== Cytochrome c oxidase subunit 7C (COX7C) in Gallus gallus [R4GLP0] ==

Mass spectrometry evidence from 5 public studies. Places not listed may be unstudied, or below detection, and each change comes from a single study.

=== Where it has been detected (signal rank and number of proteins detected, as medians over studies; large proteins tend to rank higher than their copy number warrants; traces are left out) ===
* liver [rank 200 of 5300 (1 study)]
* brain [rank 1200 of 6300 (1 study)]
* embryonic fibroblasts [rank 960 of 2300 (1 study)]
* DT40 cells [rank 2100 of 4100 (1 study)]

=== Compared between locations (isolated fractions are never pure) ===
* migrasomes (trypsin) vs cell body, in Gallus gallus embryo cells: 2.2-fold higher (n=2)